Title: Drosophila melanogaster Dmel\CG6465 (N-acyl-aliphatic-L-amino acid amidohydrolase) [Q9I7K3]

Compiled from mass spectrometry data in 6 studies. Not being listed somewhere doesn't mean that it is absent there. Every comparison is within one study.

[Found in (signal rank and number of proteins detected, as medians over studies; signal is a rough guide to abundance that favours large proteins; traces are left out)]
* head | rank 1800 of 5300 (3 studies, 990 to 1900)
* prepupa | rank 3700 of 6900 (1 study)

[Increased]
* POLγ exonuclease-deficient mtDNA mutator vs tamas wild-type control — fat body of third instar Drosophila melanogaster larvae — 3.7x (n=4)
* P. entomophila infection (6 h) vs uninfected — dissected guts of adult male Drosophila melanogaster — 1.6x (n=5)
* P. entomophila infection (16 h) vs uninfected — dissected guts of adult male Drosophila melanogaster — 2x (n=5)
* P. entomophila infection (16 h) vs uninfected — dissected guts of adult female Drosophila melanogaster — 2.2x (n=5)